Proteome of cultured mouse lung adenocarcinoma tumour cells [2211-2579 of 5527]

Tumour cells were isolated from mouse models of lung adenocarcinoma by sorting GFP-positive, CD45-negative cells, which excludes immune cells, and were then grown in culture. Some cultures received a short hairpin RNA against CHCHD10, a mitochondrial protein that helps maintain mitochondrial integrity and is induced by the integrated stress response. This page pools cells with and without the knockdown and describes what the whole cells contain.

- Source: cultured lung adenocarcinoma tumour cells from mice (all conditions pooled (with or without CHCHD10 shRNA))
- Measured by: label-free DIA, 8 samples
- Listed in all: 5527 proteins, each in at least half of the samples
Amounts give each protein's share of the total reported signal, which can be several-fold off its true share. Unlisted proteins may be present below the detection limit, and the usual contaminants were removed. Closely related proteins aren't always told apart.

Q9CWU4 (UPF0690 protein C1orf52 homolog): 47 ppm; Gyg1 (Glycogenin-1): 47 ppm; Gpt2 (Alanine aminotransferase 2): 47 ppm; Pola1 (DNA polymerase alpha catalytic subunit): 47 ppm; Stxbp5 (Syntaxin-binding protein 5): 47 ppm, detected in 6 of 8; Atp6v1e1 (V-type proton ATPase subunit E 1): 47 ppm; Cdan1 (Codanin-1): 47 ppm; Stk3 (Serine/threonine-protein kinase 3): 47 ppm; Ptk2 (Focal adhesion kinase 1): 47 ppm; Fah (Fumarylacetoacetase): 47 ppm; Scamp1 (Secretory carrier-associated membrane protein 1): 46 ppm; Ddx42 (ATP-dependent RNA helicase DDX42): 46 ppm.
Fsaf1 (40S small subunit processome assembly factor 1): 46 ppm; Mrpl32 (Large ribosomal subunit protein bL32m): 46 ppm; Trmt2a (tRNA (uracil-5-)-methyltransferase homolog A): 46 ppm; Abhd14b (Putative protein-lysine deacylase ABHD14B): 46 ppm; Cdkn2b (Cyclin-dependent kinase 4 inhibitor B): 46 ppm; Ndufv1 (NADH dehydrogenase [ubiquinone] flavoprotein 1, mitochondrial): 46 ppm; Zwint (Outer kinetochore KNL1 complex subunit ZWINT): 46 ppm; Slmap (Sarcolemmal membrane-associated protein): 46 ppm; Ect2 (Protein ECT2): 46 ppm; Ap3m1 (AP-3 complex subunit mu-1): 46 ppm; Sod1 (Superoxide dismutase [Cu-Zn]): 46 ppm; Wdr70 (WD repeat-containing protein 70): 46 ppm.
Rab31 (Ras-related protein Rab-31): 46 ppm; Ndc80 (Kinetochore protein NDC80 homolog): 46 ppm; Rap1gap2 (Rap1 GTPase-activating protein 2): 46 ppm; Smarcd2 (SWI/SNF-related matrix-associated actin-dependent regulator of chromatin subfamily D member 2): 46 ppm; Cmas (N-acylneuraminate cytidylyltransferase): 46 ppm; Got1 (Aspartate aminotransferase, cytoplasmic): 46 ppm; Nelfb (Negative elongation factor B): 46 ppm; Scfd2 (Sec1 family domain-containing protein 2): 46 ppm; Mtcl1 (Microtubule cross-linking factor 1): 46 ppm; Impact (Protein IMPACT): 45 ppm; Mcts2 (Malignant T-cell-amplified sequence 2): 45 ppm; Cdh17 (Cadherin-17): 45 ppm.
Ddx20 (Probable ATP-dependent RNA helicase DDX20): 45 ppm; Cox7c (Cytochrome c oxidase subunit 7C, mitochondrial): 45 ppm; Rabl6 (Rab-like protein 6): 45 ppm; Map1lc3a (Microtubule-associated protein 1 light chain 3 alpha): 45 ppm; Nsd2 (Histone-lysine N-methyltransferase NSD2): 45 ppm; Hspa2 (Heat shock-related 70 kDa protein 2): 45 ppm; Vti1b (Vesicle transport through interaction with t-SNAREs homolog 1B): 45 ppm; Upp1 (Uridine phosphorylase 1): 45 ppm; Itpa (Inosine triphosphate pyrophosphatase): 45 ppm; Ociad1 (OCIA domain-containing protein 1): 45 ppm; Bag2 (BAG family molecular chaperone regulator 2): 45 ppm; Pklr (Pyruvate kinase PKLR): 45 ppm.
Tmem214 (Transmembrane protein 214): 45 ppm; Exoc2 (Exocyst complex component 2): 45 ppm; Synj2bp (Synaptojanin-2-binding protein): 45 ppm; Ctsa (Lysosomal protective protein): 45 ppm; Apip (Methylthioribulose-1-phosphate dehydratase): 45 ppm; Plekhg3 (Pleckstrin homology domain-containing family G member 3): 45 ppm; Brcc3 (Lys-63-specific deubiquitinase BRCC36): 45 ppm; Acot9 (Acyl-coenzyme A thioesterase 9, mitochondrial): 45 ppm; Nup133 (Nuclear pore complex protein Nup133): 45 ppm; Ahctf1 (Protein ELYS): 45 ppm; Frmd8 (FERM domain-containing protein 8): 44 ppm; Dag1 (Dystroglycan 1): 44 ppm.
Tubb3 (Tubulin beta-3 chain): 44 ppm; Cystm1 (Cysteine-rich and transmembrane domain-containing protein 1): 44 ppm; Timm8a2 (Putative mitochondrial import inner membrane translocase subunit Tim8 A-B): 44 ppm, detected in 5 of 8; Naa25 (N-alpha-acetyltransferase 25, NatB auxiliary subunit): 44 ppm; Dnaja3 (DnaJ homolog subfamily A member 3, mitochondrial): 44 ppm; Dlgap4 (Disks large-associated protein 4): 44 ppm; Wdr45 (WD repeat domain phosphoinositide-interacting protein 4): 44 ppm; Cep170b (Centrosomal protein of 170 kDa protein B): 44 ppm; Lad1 (Ladinin-1): 44 ppm; Cstf3 (Cleavage stimulation factor subunit 3): 44 ppm; H1-0 (Histone H1.0): 44 ppm; Vps26b (Vacuolar protein sorting-associated protein 26B): 44 ppm.
Hccs (Holocytochrome c-type synthase): 44 ppm; Pmm2 (Phosphomannomutase 2): 44 ppm; Fkbp8 (Peptidyl-prolyl cis-trans isomerase FKBP8): 44 ppm; Cks1b (Cyclin-dependent kinases regulatory subunit 1): 44 ppm; Pgm3 (Phosphoacetylglucosamine mutase): 44 ppm; Ccnt1 (Cyclin-T1): 44 ppm; Pold3 (DNA polymerase delta subunit 3): 44 ppm; Mmtag2 (Multiple myeloma tumor-associated protein 2 homolog): 44 ppm; Fdxr (NADPH:adrenodoxin oxidoreductase, mitochondrial): 44 ppm; Gipc1 (PDZ domain-containing protein GIPC1): 44 ppm; Taok3 (Serine/threonine-protein kinase TAO3): 44 ppm; Mrps23 (Small ribosomal subunit protein mS23): 44 ppm.
Armc8 (Armadillo repeat-containing protein 8): 44 ppm; Fam110c (Protein FAM110C): 44 ppm; Ufc1 (Ubiquitin-fold modifier-conjugating enzyme 1): 44 ppm; Trim33 (E3 ubiquitin-protein ligase TRIM33): 44 ppm; Ranbp9 (Ran-binding protein 9): 44 ppm; Pqbp1 (Polyglutamine-binding protein 1): 44 ppm; Glg1 (Golgi apparatus protein 1): 44 ppm; Stag2 (Cohesin subunit SA-2): 43 ppm; Slc38a2 (Sodium-coupled neutral amino acid symporter 2): 43 ppm; Nck1 (SH2/SH3 adapter protein Nck1): 43 ppm; Ccdc88c (Protein Daple): 43 ppm; Eps8 (Epidermal growth factor receptor kinase substrate 8): 43 ppm.
Stk24 (Serine/threonine-protein kinase 24): 43 ppm; Atp5mj (ATP synthase F(0) complex subunit j, mitochondrial): 43 ppm; Ylpm1 (YLP motif-containing protein 1): 43 ppm; Tom1l2 (TOM1-like protein 2): 43 ppm; Lama4 (Laminin subunit alpha-4): 43 ppm, detected in 7 of 8; Faim (Fas apoptotic inhibitory molecule 1): 43 ppm; Rlig1 (RNA ligase 1): 43 ppm; Lin7b (Protein lin-7 homolog B): 43 ppm; Arhgef40 (Rho guanine nucleotide exchange factor 40): 43 ppm; Setx (Probable helicase senataxin): 43 ppm; Wdfy3 (WD repeat and FYVE domain-containing protein 3): 43 ppm; Eps15l1 (Epidermal growth factor receptor substrate 15-like 1): 43 ppm.
Strbp (Spermatid perinuclear RNA-binding protein): 43 ppm; Ybx3 (Y-box-binding protein 3): 43 ppm; Plod2 (Procollagen-lysine,2-oxoglutarate 5-dioxygenase 2): 43 ppm; Dock7 (Dedicator of cytokinesis protein 7): 43 ppm; Cdk11b (Cyclin-dependent kinase 11B): 43 ppm; Stoml2 (Stomatin-like protein 2, mitochondrial): 43 ppm; Fcho2 (F-BAR domain only protein 2): 43 ppm; Med28 (Mediator of RNA polymerase II transcription subunit 28): 43 ppm; Polr1c (DNA-directed RNA polymerases I and III subunit RPAC1): 43 ppm; L2hgdh (L-2-hydroxyglutarate dehydrogenase, mitochondrial): 43 ppm; Mrpl47 (Large ribosomal subunit protein uL29m): 43 ppm; Plcg1 (1-phosphatidylinositol 4,5-bisphosphate phosphodiesterase gamma-1): 43 ppm.
Dcun1d5 (DCN1-like protein 5): 43 ppm; Rab5a (Ras-related protein Rab-5A): 43 ppm; Chchd5 (Coiled-coil-helix-coiled-coil-helix domain-containing protein 5): 43 ppm; Mrpl4 (Large ribosomal subunit protein uL4m): 42 ppm; Ndufa2 (NADH dehydrogenase [ubiquinone] 1 alpha subcomplex subunit 2): 42 ppm; Cd44 (CD44 antigen): 42 ppm; Ctc1 (CST complex subunit CTC1): 42 ppm; Nmd3 (60S ribosomal export protein NMD3): 42 ppm; Mrpl40 (Large ribosomal subunit protein mL40): 42 ppm; Mia3 (Transport and Golgi organization protein 1 homolog): 42 ppm; Yars2 (Tyrosine--tRNA ligase, mitochondrial): 42 ppm; Ikbkb (Inhibitor of nuclear factor kappa-B kinase subunit beta): 42 ppm.
Dcaf1 (DDB1- and CUL4-associated factor 1): 42 ppm; Uck1 (Uridine-cytidine kinase 1): 42 ppm; Niban1 (Protein Niban 1): 42 ppm; Sri (Sorcin): 42 ppm; Chchd1 (Small ribosomal subunit protein mS37): 42 ppm; Polr1a (DNA-directed RNA polymerase I subunit RPA1): 42 ppm; Afg2b (ATPase family gene 2 protein homolog B): 42 ppm; Abr (Active breakpoint cluster region-related protein): 42 ppm, detected in 7 of 8; Clpb (Mitochondrial disaggregase): 42 ppm; Baz1a (Bromodomain adjacent to zinc finger domain protein 1A): 42 ppm; Naa16 (N-alpha-acetyltransferase 16, NatA auxiliary subunit): 42 ppm; Pik3c2g (Phosphatidylinositol 3-kinase C2 domain-containing subunit gamma): 42 ppm.
Rsrc1 (Serine/Arginine-related protein 53): 42 ppm; Glmn (Glomulin): 42 ppm; Rbm15 (RNA-binding protein 15): 42 ppm; Ascc3 (Activating signal cointegrator 1 complex subunit 3): 42 ppm; Trim56 (E3 ubiquitin-protein ligase TRIM56): 42 ppm; Ppp2r1b (Serine/threonine-protein phosphatase 2A 65 kDa regulatory subunit A beta isoform): 42 ppm; Psmf1 (Proteasome inhibitor PI31 subunit): 42 ppm; Cnot9 (CCR4-NOT transcription complex subunit 9): 41 ppm; Nup188 (Nucleoporin NUP188): 41 ppm; Mccc2 (Methylcrotonoyl-CoA carboxylase beta chain, mitochondrial): 41 ppm; Abl1 (Tyrosine-protein kinase ABL1): 41 ppm; Maged1 (Melanoma-associated antigen D1): 41 ppm.
Gnpda1 (Glucosamine-6-phosphate deaminase 1): 41 ppm; Adam9 (Disintegrin and metalloproteinase domain-containing protein 9): 41 ppm; Cwc27 (Spliceosome-associated protein CWC27 homolog): 41 ppm; Supt6h (Transcription elongation factor SPT6): 41 ppm; Hddc2 (5'-deoxynucleotidase HDDC2): 41 ppm; Ptk7 (Inactive tyrosine-protein kinase 7): 41 ppm; Unc5b (Netrin receptor UNC5B): 41 ppm; Cmss1 (Protein CMSS1): 41 ppm; Hmox2 (Heme oxygenase 2): 41 ppm; Cstf1 (Cleavage stimulation factor subunit 1): 41 ppm; Ndufc2 (NADH dehydrogenase [ubiquinone] 1 subunit C2): 41 ppm; Chek1 (Serine/threonine-protein kinase Chk1): 41 ppm.
Tk1 (Thymidine kinase, cytosolic): 41 ppm, detected in 7 of 8; Lactb2 (Endoribonuclease LACTB2): 41 ppm; Atp6v1d (V-type proton ATPase subunit D): 41 ppm; Ehbp1 (EH domain-binding protein 1): 41 ppm, detected in 7 of 8; Nfu1 (NFU1 iron-sulfur cluster scaffold homolog, mitochondrial): 41 ppm; Ahcyl2 (Putative adenosylhomocysteinase 3): 41 ppm; Nsf (Vesicle-fusing ATPase): 41 ppm; Bacc1 (BPTF-associated chromatin complex component 1): 41 ppm; Sun2 (SUN domain-containing protein 2): 41 ppm; Hmg20a (High mobility group protein 20A): 41 ppm; Incenp (Inner centromere protein): 41 ppm; Pawr (PRKC apoptosis WT1 regulator protein): 41 ppm.
Nfyc (Nuclear transcription factor Y subunit gamma): 40 ppm; Dmxl1 (DmX-like protein 1): 40 ppm; Aatf (Protein AATF): 40 ppm; Fam91a1 (Protein FAM91A1): 40 ppm; Golph3 (Golgi phosphoprotein 3): 40 ppm; Dck (Deoxycytidine kinase): 40 ppm; Cdk18 (Cyclin-dependent kinase 18): 40 ppm; Git1 (ARF GTPase-activating protein GIT1): 40 ppm; Mrpl1 (Large ribosomal subunit protein uL1m): 40 ppm; Mrps10 (Small ribosomal subunit protein uS10m): 40 ppm; Cpsf4 (Cleavage and polyadenylation specificity factor subunit 4): 40 ppm; Plin2 (Perilipin-2): 40 ppm.
Nudt2 (Bis(5'-nucleosyl)-tetraphosphatase [asymmetrical]): 40 ppm; Tor1aip1 (Torsin-1A-interacting protein 1): 40 ppm; Pals2 (Protein PALS2): 40 ppm; Sec61a1 (Protein transport protein Sec61 subunit alpha isoform 1): 40 ppm; Mrps34 (Small ribosomal subunit protein mS34): 40 ppm; Fam3c (Protein FAM3C): 40 ppm; Stim1 (Stromal interaction molecule 1): 40 ppm; Psmg4 (Proteasome assembly chaperone 4): 40 ppm; Enah (Protein enabled homolog): 40 ppm; Nit1 (Deaminated glutathione amidase): 40 ppm; Nob1 (RNA-binding protein NOB1): 40 ppm; Eps15 (Epidermal growth factor receptor substrate 15): 39 ppm.
Dlat (Dihydrolipoyllysine-residue acetyltransferase component of pyruvate dehydrogenase complex, mitochondrial): 39 ppm; Diablo (Diablo IAP-binding mitochondrial protein): 39 ppm; Med21 (Mediator of RNA polymerase II transcription subunit 21): 39 ppm; Kat7 (Histone acetyltransferase KAT7): 39 ppm; Sh3bp1 (SH3 domain-binding protein 1): 39 ppm; Rbm5 (RNA-binding protein 5): 39 ppm; Myo1b (Unconventional myosin-Ib): 39 ppm; Clip2 (CAP-Gly domain-containing linker protein 2): 39 ppm; Resf1 (Retroelement silencing factor 1): 39 ppm; Arfip2 (Arfaptin-2): 39 ppm; Tex30 (Testis-expressed protein 30): 39 ppm; Derpc (Decreased expression in renal and prostate cancer protein): 39 ppm, detected in 7 of 8.
Asph (Aspartyl/asparaginyl beta-hydroxylase): 39 ppm; Pdcd2 (Programmed cell death protein 2): 39 ppm; Gtf3c5 (General transcription factor 3C polypeptide 5): 39 ppm; Znf280c (Zinc finger protein 280C): 39 ppm; Slc2a1 (Solute carrier family 2, facilitated glucose transporter member 1): 39 ppm; Rrp15 (RRP15-like protein): 39 ppm, detected in 5 of 8; Ssu72 (RNA polymerase II subunit A C-terminal domain phosphatase SSU72): 39 ppm; Rraga (Ras-related GTP-binding protein A): 39 ppm; Rab4a (Ras-related protein Rab-4A): 39 ppm; Chka (Choline kinase alpha): 39 ppm; Npc2 (NPC intracellular cholesterol transporter 2): 38 ppm; Aaas (Aladin): 38 ppm.
Aldh1l2 (Mitochondrial 10-formyltetrahydrofolate dehydrogenase): 38 ppm; Ddx41 (Probable ATP-dependent RNA helicase DDX41): 38 ppm; Selenbp1 (Methanethiol oxidase): 38 ppm; Wrnip1 (ATPase WRNIP1): 38 ppm; Sqor (Sulfide:quinone oxidoreductase, mitochondrial): 38 ppm; Trim25 (E3 ubiquitin/ISG15 ligase TRIM25): 38 ppm; Pdxp (Chronophin): 38 ppm; Dohh (Deoxyhypusine hydroxylase): 38 ppm; Pbk (Lymphokine-activated killer T-cell-originated protein kinase): 38 ppm; Clptm1 (Putative lipid scramblase CLPTM1): 38 ppm; Mpi (Mannose-6-phosphate isomerase): 38 ppm; Akr1e2 (1,5-anhydro-D-fructose reductase): 38 ppm.
Polr1d (DNA-directed RNA polymerases I and III subunit RPAC2): 38 ppm; Ank3 (Ankyrin-3): 38 ppm; Prmt7 (Protein arginine N-methyltransferase 7): 38 ppm; Elp1 (Elongator complex protein 1): 38 ppm; Ufd1 (Ubiquitin recognition factor in ER-associated degradation protein 1): 38 ppm; Cgn (Cingulin): 38 ppm; Espl1 (Separin): 38 ppm; Nol6 (Nucleolar protein 6): 38 ppm; Imp4 (U3 small nucleolar ribonucleoprotein protein IMP4): 38 ppm; Prkag1 (5'-AMP-activated protein kinase subunit gamma-1): 38 ppm; Naa35 (N-alpha-acetyltransferase 35, NatC auxiliary subunit): 38 ppm; Rb1cc1 (RB1-inducible coiled-coil protein 1): 38 ppm.
Faf1 (FAS-associated factor 1): 38 ppm; Clca3a1 (Calcium-activated chloride channel regulator 3A-1): 38 ppm; Tnfrsf10b (Tumor necrosis factor receptor superfamily member 10B): 38 ppm; Wdr33 (pre-mRNA 3' end processing protein WDR33): 38 ppm; Fkbp9 (Peptidyl-prolyl cis-trans isomerase FKBP9): 37 ppm; Golga4 (Golgin subfamily A member 4): 37 ppm; Psma4 (Proteasome subunit alpha type-4): 37 ppm; Psme3ip1 (PSME3-interacting protein): 37 ppm; Melk (Maternal embryonic leucine zipper kinase): 37 ppm; Pdhx (Pyruvate dehydrogenase protein X component, mitochondrial): 37 ppm; Babam2 (BRISC and BRCA1-A complex member 2): 37 ppm; Ist1 (IST1 homolog): 37 ppm.
Tmf1 (TATA element modulatory factor): 37 ppm; Lgals9 (Galectin-9): 37 ppm; Acadsb (Short/branched chain specific acyl-CoA dehydrogenase, mitochondrial): 37 ppm; App (Amyloid-beta precursor protein): 37 ppm; Igfbp4 (Insulin-like growth factor-binding protein 4): 37 ppm; Gys1 (Glycogen [starch] synthase, muscle): 37 ppm; Atp5mk (ATP synthase F(0) complex subunit k, mitochondrial): 37 ppm; Dtd2 (D-aminoacyl-tRNA deacylase 2): 37 ppm; Nip7 (60S ribosome subunit biogenesis protein NIP7 homolog): 37 ppm; Gcfc2 (Intron Large complex component GCFC2): 37 ppm, detected in 7 of 8; Dgkd (Diacylglycerol kinase delta): 37 ppm; Yes1 (Tyrosine-protein kinase Yes): 37 ppm, detected in 7 of 8.
Aldh3a2 (Aldehyde dehydrogenase family 3 member A2): 37 ppm; Sdf2l1 (Stromal cell-derived factor 2-like protein 1): 37 ppm; Dnajc5 (DnaJ homolog subfamily C member 5): 37 ppm; Pgk2 (Phosphoglycerate kinase 2): 37 ppm; Nr2f6 (Nuclear receptor subfamily 2 group F member 6): 37 ppm; Sap30 (Histone deacetylase complex subunit SAP30): 37 ppm; Wwc2 (Protein WWC2): 37 ppm; Igbp1 (Immunoglobulin-binding protein 1): 37 ppm; Lamc1 (Laminin subunit gamma-1): 37 ppm; Spc24 (Kinetochore protein Spc24): 37 ppm; Med23 (Mediator of RNA polymerase II transcription subunit 23): 37 ppm; Thoc7 (THO complex subunit 7 homolog): 37 ppm.
Kctd10 (BTB/POZ domain-containing adapter for CUL3-mediated RhoA degradation protein 3): 37 ppm; Arpc3 (Actin-related protein 2/3 complex subunit 3): 37 ppm; Pard3 (Partitioning defective 3 homolog): 37 ppm; Rexo2 (Oligoribonuclease, mitochondrial): 37 ppm; Wfdc2 (WAP four-disulfide core domain protein 2): 37 ppm; Stx12 (Syntaxin-12): 37 ppm; Smpdl3b (Acid sphingomyelinase-like phosphodiesterase 3b): 37 ppm; Cpt2 (Carnitine O-palmitoyltransferase 2, mitochondrial): 37 ppm; Dera (Deoxyribose-phosphate aldolase): 36 ppm; Coa3 (Cytochrome c oxidase assembly factor 3 homolog, mitochondrial): 36 ppm; Thumpd3 (tRNA (guanine(6)-N(2))-methyltransferase THUMP3): 36 ppm; Vps28 (Vacuolar protein sorting-associated protein 28 homolog): 36 ppm.
Mrpl41 (Large ribosomal subunit protein mL41): 36 ppm; Ppp4r3b (Serine/threonine-protein phosphatase 4 regulatory subunit 3B): 36 ppm; Wapl (Wings apart-like protein homolog): 36 ppm; Asap2 (Arf-GAP with SH3 domain, ANK repeat and PH domain-containing protein 2): 36 ppm; Rer1 (Protein RER1): 36 ppm; Nfkb2 (Nuclear factor NF-kappa-B p100 subunit): 36 ppm; Scyl1 (N-terminal kinase-like protein): 36 ppm; Akap9 (A-kinase anchor protein 9): 36 ppm; Fbxo6 (F-box only protein 6): 36 ppm; Commd5 (COMM domain-containing protein 5): 36 ppm, detected in 7 of 8; Sh3bp4 (SH3 domain-binding protein 4): 36 ppm; Cmtr2 (Cap-specific mRNA (nucleoside-2'-O-)-methyltransferase 2): 36 ppm.
Ppp4r1 (Serine/threonine-protein phosphatase 4 regulatory subunit 1): 36 ppm; Rcl1 (RNA 3'-terminal phosphate cyclase-like protein): 36 ppm; Trip12 (E3 ubiquitin-protein ligase TRIP12): 36 ppm; Cenpe (Centromere-associated protein E): 36 ppm; Mphosph10 (U3 small nucleolar ribonucleoprotein protein MPP10): 36 ppm; Rxrb (Retinoic acid receptor RXR-beta): 36 ppm; Tsc22d4 (TSC22 domain family protein 4): 36 ppm; Gtf3c4 (General transcription factor 3C polypeptide 4): 36 ppm; Cwc22 (Pre-mRNA-splicing factor CWC22 homolog): 36 ppm; Alg8 (Dolichyl pyrophosphate Glc1Man9GlcNAc2 alpha-1,3-glucosyltransferase): 36 ppm; Lgals4 (Galectin-4): 36 ppm; Ap1g1 (AP-1 complex subunit gamma-1): 36 ppm.
Rpl28 (Large ribosomal subunit protein eL28): 36 ppm; Trmt5 (tRNA (guanine(37)-N(1))-methyltransferase): 36 ppm; Dhx30 (ATP-dependent RNA helicase DHX30): 36 ppm; Svil (Supervillin): 36 ppm; LRWD1 (Leucine-rich repeat and WD repeat-containing protein 1): 36 ppm; Anapc5 (Anaphase-promoting complex subunit 5): 36 ppm; Lamc2 (Laminin subunit gamma-2): 36 ppm; Araf (Serine/threonine-protein kinase A-Raf): 36 ppm; Palm3 (Paralemmin-3): 35 ppm; Ppie (Peptidyl-prolyl cis-trans isomerase E): 35 ppm; Ifi204 (Interferon-activable protein 204): 35 ppm; Tango6 (Transport and Golgi organization protein 6 homolog): 35 ppm.
Gosr2 (Golgi SNAP receptor complex member 2): 35 ppm, detected in 5 of 8; B2m (Beta-2-microglobulin): 35 ppm; Nadk2 (NAD kinase 2, mitochondrial): 35 ppm; Pmf1 (Polyamine-modulated factor 1): 35 ppm; Tnfaip2 (Tumor necrosis factor alpha-induced protein 2): 35 ppm; Osbpl9 (Oxysterol-binding protein-related protein 9): 35 ppm; Mcu (Calcium uniporter protein, mitochondrial): 35 ppm; Ranbp10 (Ran-binding protein 10): 35 ppm; Palmd (Palmdelphin): 35 ppm; Wdr6 (tRNA (34-2'-O)-methyltransferase regulator WDR6): 35 ppm; Clpx (ATP-dependent clpX-like chaperone, mitochondrial): 35 ppm; Itgb4 (Integrin beta-4): 35 ppm.
Kifbp (KIF-binding protein): 35 ppm; Wiz (Protein Wiz): 35 ppm; Ndufb4 (NADH dehydrogenase [ubiquinone] 1 beta subcomplex subunit 4): 35 ppm; Hgh1 (Protein HGH1 homolog): 35 ppm; Nt5c3a (Cytosolic 5'-nucleotidase 3A): 35 ppm; Wdr3 (WD repeat-containing protein 3): 35 ppm; Bcap29 (B-cell receptor-associated protein 29): 35 ppm, detected in 7 of 8; Ankrd46 (Ankyrin repeat domain-containing protein 46): 35 ppm; Crnkl1 (Crooked neck-like protein 1): 35 ppm; Ddx24 (ATP-dependent RNA helicase DDX24): 35 ppm; IntS13 (Integrator complex subunit 13): 35 ppm; Myh14 (Myosin-14): 35 ppm, detected in 7 of 8.
Ccdc51 (Mitochondrial potassium channel): 35 ppm; Ncbp3 (Nuclear cap-binding protein subunit 3): 35 ppm; Fitm2 (Acyl-coenzyme A diphosphatase FITM2): 35 ppm; H1-1 (Histone H1.1): 35 ppm, detected in 7 of 8; Palld (Palladin): 35 ppm; Ciao2b (Cytosolic iron-sulfur assembly component 2B): 34 ppm; Hif1an (Hypoxia-inducible factor 1-alpha inhibitor): 34 ppm, detected in 7 of 8; Nsun4 (5-cytosine rRNA methyltransferase NSUN4): 34 ppm, detected in 5 of 8; Otud5 (OTU domain-containing protein 5): 34 ppm.